yjcP Uncharacterized protein YjcP, Bacillus subtilis [O31638]

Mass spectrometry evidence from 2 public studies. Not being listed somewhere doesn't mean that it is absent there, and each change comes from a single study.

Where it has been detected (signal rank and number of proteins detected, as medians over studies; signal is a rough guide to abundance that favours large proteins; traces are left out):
  pellicle biofilm	rank 1700 of 2500 (1 study)

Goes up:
  60 min at 54 °C vs before heat shock, wild type — Bacillus subtilis cultures grown in LB medium at 37 °C — quantified only in WT 60 min (n=3)
  transition phase vs late exponential phase, wild type — Bacillus subtilis 168 cells grown in LB — 3.4× (n=4)

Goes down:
  20 h vs 8 h of biofilm growth — pellicle biofilm of Bacillus subtilis NCIB 3610 — 2.6× (n=3)
  32 h vs 8 h of biofilm growth — pellicle biofilm of Bacillus subtilis NCIB 3610 — 4× (n=3)